**Chlamydomonas reinhardtii FAP24 – Flagellar Associated Protein 24 [CHLRE_02g081050v5]**

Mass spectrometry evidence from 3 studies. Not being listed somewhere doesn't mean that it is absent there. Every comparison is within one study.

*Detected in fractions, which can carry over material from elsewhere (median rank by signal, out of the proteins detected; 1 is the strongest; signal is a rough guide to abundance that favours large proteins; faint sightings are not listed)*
- cilia	#17 of 940 (1 study)
- flagella, membrane and matrix	#21 of 560 (1 study)
- cultured cells, culture medium	#40 of 690 (1 study)

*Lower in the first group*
- fmg1a-fmg1b double mutant vs wild type — isolated cilia of Chlamydomonas reinhardtii strain CC-124 (M32) — 1.8-fold (n=5)